== Drosophila melanogaster Tret1 Trehalose transporter 1 ==

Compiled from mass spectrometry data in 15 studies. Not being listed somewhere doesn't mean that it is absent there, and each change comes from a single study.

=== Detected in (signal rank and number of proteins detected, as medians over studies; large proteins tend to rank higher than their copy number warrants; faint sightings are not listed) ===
  whole body; #580 of 3100 (3 studies, 500 to 1200)
  flight muscle; #710 of 2200 (1 study)
  head; #1300 of 4600 (4 studies, 340 to 2100)
  female reproductive tract; #940 of 1700 (1 study)
  prepupa; #2000 of 6900 (1 study)
  larva; #2000 of 5100 (2 studies, 1900 to 2100)

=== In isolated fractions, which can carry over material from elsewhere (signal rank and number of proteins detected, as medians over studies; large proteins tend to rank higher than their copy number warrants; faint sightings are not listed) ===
  S2 cells, lipid droplets; #1100 of 4100 (1 study)

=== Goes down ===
  P. entomophila infection (16 h) vs uninfected — dissected guts of adult female Drosophila melanogaster — 1.6-fold (n=5)
  Fl(2)d knockdown vs lacZ control knockdown — Drosophila S2R+ cells — 2.8-fold (n=4)
  Virilizer knockdown vs lacZ control knockdown — Drosophila S2R+ cells — 1.6-fold (n=4)

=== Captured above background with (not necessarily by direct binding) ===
  cytosolic V5-TurboID vs lacZ without TurboID — NeutrAvidin pull-downs of biotinylated proteins from fat body of Drosophila melanogaster larvae 0 h after wing imaginal disc ablation — 3.6-fold (n=3)
  active TurboID-Rab2 Q65L vs inactive TurboID-Rab2 S20N — streptavidin pull-downs of biotinylated proteins from flies with pan-neuronal expression of TurboID-Rab2 — 5.6-fold (n=4)